## Rattus norvegicus 3-hydroxyisobutyrate dehydrogenase, mitochondrial (Hibadh) [P29266]

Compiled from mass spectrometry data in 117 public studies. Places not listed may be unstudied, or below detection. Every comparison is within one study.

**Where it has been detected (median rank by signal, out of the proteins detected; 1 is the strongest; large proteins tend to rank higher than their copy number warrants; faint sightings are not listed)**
- glomerulus; rank 140 of 6200 (1 study)
- Sertoli cells; rank 130 of 4400 (1 study)
- kidney tubules; rank 160 of 5900 (1 study)
- left ventricle; rank 240 of 5400 (1 study)
- heart left ventricle; rank 240 of 3300 (5 studies, 180 to 310)
- spermatocytes; rank 290 of 4300 (1 study)
- right atrium; rank 330 of 5700 (1 study)
- left atrium; rank 360 of 5600 (1 study)
- right ventricle; rank 270 of 3200 (2 studies, 270 to 280)
- submandibular gland; rank 350 of 4700 (1 study)
- heart ventricle; rank 240 of 2100 (1 study)
- kidney; rank 340 of 4000 (6 studies, 190 to 510)
- liver; rank 320 of 3000 (14 studies, middle half 290 to 390)
- primary hepatocytes; rank 270 of 2200 (1 study)
- heart; rank 270 of 2100 (14 studies, middle half 210 to 350)
- spermatids; rank 420 of 4200 (1 study)
- trigeminal ganglion; rank 520 of 4800 (1 study)
- spinal cord; rank 590 of 5500 (4 studies, 450 to 750)
- visual cortex; rank 370 of 1900 (1 study)
- atrial cardiomyocytes; rank 590 of 4400 (1 study)
- cerebral cortex; rank 590 of 3900 (1 study)
- bone marrow mesenchymal stromal cells; rank 820 of 7300 (1 study)
- plantaris muscle; rank 330 of 1100 (1 study)
- muscle; rank 380 of 1400 (1 study)
- cerebellar white matter; rank 720 of 4900 (1 study)
- colon; rank 460 of 1800 (1 study)
- cochlea; rank 490 of 2000 (1 study)
- spinal dorsal horn; rank 450 of 1700 (1 study)
- retina; rank 310 of 690 (1 study)
- ovary; rank 590 of 2400 (1 study)
- gastrocnemius muscle; rank 240 of 400 (1 study)
- lung; rank 900 of 5100 (3 studies, 650 to 1100)
- medial amygdala; rank 870 of 4500 (1 study)
- skeletal muscle; rank 660 of 2600 (2 studies, 490 to 840)
- cardiomyocytes; rank 770 of 3500 (4 studies, 430 to 1200)
- brain; rank 750 of 3200 (9 studies, middle half 670 to 1000)
- thymus; rank 820 of 3800 (1 study)
- hippocampus; rank 860 of 4000 (9 studies, middle half 710 to 930)
- cerebellum molecular layer; rank 980 of 5100 (1 study)
- prostate; rank 860 of 3900 (1 study)
- neocortex; rank 860 of 3300 (1 study)
- C6 cells; rank 430 of 770 (1 study)
- neurointermediate lobe of pituitary; rank 1300 of 7400 (2 studies, 1200 to 1500)
- testis; rank 880 of 3000 (4 studies, 690 to 1000)
- cardiomyocyte-neuron co-culture; rank 830 of 2500 (1 study)
- frontal cortex; rank 1300 of 5800 (2 studies, 1200 to 1400)
- nucleus accumbens; rank 1300 of 5900 (2 studies, 630 to 2000)
- INS-1E cells; rank 1800 of 10000 (1 study)
- cardiac fibroblasts; rank 980 of 2800 (1 study)
- NR8383 cells; rank 1200 of 3700 (2 studies, 870 to 1400)
- cultured neuronal cells; rank 1600 of 6300 (1 study)
- RCS cells; rank 1200 of 3400 (1 study)
- ependymal cells; rank 740 of 1100 (1 study)
- spleen; rank 1200 of 2600 (1 study)
- NR8383 macrophages; rank 870 of 1300 (1 study)
- cortical neurons; rank 1700 of 4700 (1 study)
- astrocytes; rank 1200 of 2200 (2 studies, 480 to 1900)
- medial prefrontal cortex; rank 1800 of 4500 (1 study)
- oligodendrocyte precursor cells; rank 1700 of 3400 (1 study)
- INS-1 cells; rank 2200 of 5000 (1 study)
- INS-1 832/13 cells; rank 1800 of 3200 (1 study)
- PC12 cells; rank 2100 of 3700 (2 studies, 2100 to 2200)
- lateral septum; rank 2100 of 3800 (1 study)
- R28 cells; rank 2400 of 4200 (1 study)
- primitive heart tube; rank 3700 of 7100 (1 study)
- heart primordium; rank 4700 of 7200 (1 study)

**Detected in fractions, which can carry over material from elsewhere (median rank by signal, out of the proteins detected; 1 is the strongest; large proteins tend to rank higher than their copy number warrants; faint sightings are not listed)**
- juxtamedullary renal cortex, depleted of abundant proteins; rank 110 of 1500 (1 study)
- outer renal cortex, depleted of abundant proteins; rank 130 of 1500 (1 study)
- cardiomyocytes, membranes and myofilaments; rank 180 of 1500 (1 study)
- kidney, mitochondria; rank 170 of 810 (1 study)
- right ventricle, mitochondria; rank 310 of 2500 (1 study)
- prefrontal cortex, cytosol; rank 240 of 1200 (2 studies)
- prefrontal cortex, synaptosomes; rank 340 of 1800 (1 study)
- hippocampus, synaptosomes; rank 420 of 2100 (1 study)
- frontal cortex, synaptosomes; rank 980 of 6700 (1 study)
- hippocampus, synaptoneurosomes; rank 750 of 3800 (1 study)
- INS-1E cells, membranes; rank 1200 of 9300 (1 study)
- striatum, membranes; rank 680 of 2400 (1 study)
- L6 myoblasts, membranes; rank 1800 of 6200 (1 study)

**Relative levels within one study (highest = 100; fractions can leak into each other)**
- left ventricle 100, right ventricle 73, right atrium 48, left atrium 42
- heart 100, kidney 89, liver 88, skeletal muscle 40, down to spleen 8
- kidney 100, skeletal muscle 34, testis 30, lung 25
- kidney 100, liver 94, testis 33, brain 28
- angiotumoroids 100, microvascular fragment spheroids 77, tumor cell spheroids 48
- fractions of INS-1E cells: membranes 100, whole 68, nucleus 25, cytoplasm 3

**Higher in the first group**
- angiotumoroid (tumor cells plus microvascular fragments) vs tumor cell spheroid — angiotumoroids of primary rat breast tumor cells co-cultured with adipose-derived microvascular fragments in low-attachment culture vs spheroids of primary rat breast tumor cells grown in low-attachment culture — 1.9-fold (n=4)
- 3 days of differentiation vs undifferentiated myoblasts — membrane-enriched fraction of rat L6 myoblast cell line differentiated into myotubes — 1.9-fold (n=3)
- 7-day myotubes vs undifferentiated myoblasts — membrane-enriched fraction of rat L6 myoblast cell line differentiated into myotubes — 2.7-fold (n=3)

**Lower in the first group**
- TNBS-induced ulcerative colitis vs untreated control — colon tissue of rats — 1.7-fold (n=3)
- bile acid diet (1% w/w, 10 days) vs control diet — colonic epithelial cells isolated from male Wistar Munich rats — 1.5-fold (n=5)
- Tbx18 transduction vs GFP transduction — neonatal rat ventricular myocytes in culture — 1.3-fold (n=5)

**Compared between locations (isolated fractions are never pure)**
- brain vs liver — Rattus norvegicus — 3-fold lower (n=3)
- defect callus with scaffold vs contralateral bone, diabetic rats, 21 days — femoral bone tissue of rats — 1.4-fold higher (n=4)
- cytoplasm vs total lysate — Rattus norvegicus INS-1E cells — 38-fold lower (n=3)
- nucleus vs total lysate — Rattus norvegicus INS-1E cells — 2.8-fold lower (n=3)
- kidney vs lung — Rattus norvegicus — 6.3-fold higher (n=8, technical repeats)
- left atrium vs left ventricle — heart tissue of rats — 2.3-fold lower (n=3)
- liver vs brain — Rattus norvegicus — 4.8-fold higher (n=8, technical repeats)
- lung vs kidney — Rattus norvegicus — 4.4-fold lower (n=4)
- right atrium vs right ventricle — heart tissue of rats — 1.5-fold lower (n=3)
- skeletal muscle vs heart — Rattus norvegicus — 2.1-fold lower (n=8, technical repeats)
- leg muscle vs kidney — Rattus norvegicus — 2.7-fold lower (n=4)
- testis vs liver, both fresh frozen — Rattus norvegicus — 2.1-fold lower (n=4)
- testis vs kidney — Rattus norvegicus — 3.2-fold lower (n=4)
- testis vs liver — Rattus norvegicus — 2.7-fold lower (n=3)